Ovis aries IDH1 Isocitrate dehydrogenase

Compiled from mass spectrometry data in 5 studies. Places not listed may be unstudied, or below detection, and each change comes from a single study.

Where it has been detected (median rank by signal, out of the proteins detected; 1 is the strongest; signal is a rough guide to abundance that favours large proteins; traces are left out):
• lymphatic muscle cells — no. 150 of 770 (1 study)
• sperm — no. 310 of 580 (1 study)
• liver — no. 900 of 4100 (2 studies, 130 to 1700)

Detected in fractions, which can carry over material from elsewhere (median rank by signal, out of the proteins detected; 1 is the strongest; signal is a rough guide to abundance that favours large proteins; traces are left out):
• amniotic epithelial cells, microvesicle-depleted culture medium — no. 280 of 2100 (1 study)
• amniotic epithelial cells, culture medium — no. 470 of 2400 (1 study)